# Gins4 (DNA replication complex GINS protein SLD5) in Rattus norvegicus

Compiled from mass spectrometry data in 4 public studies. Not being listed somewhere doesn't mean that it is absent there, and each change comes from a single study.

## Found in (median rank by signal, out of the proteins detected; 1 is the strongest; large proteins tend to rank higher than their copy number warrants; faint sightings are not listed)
- heart primordium  rank 2400 of 7200 (1 study)
- INS-1 832/13 cells  rank 1900 of 3200 (1 study)
- primitive heart tube  rank 2900 of 7100 (1 study)
- astrocytes  rank 2300 of 3700 (1 study)

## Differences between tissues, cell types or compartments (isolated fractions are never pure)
- Rattus norvegicus INS-1E cells; cytoplasm vs total lysate: 3× higher (n=3)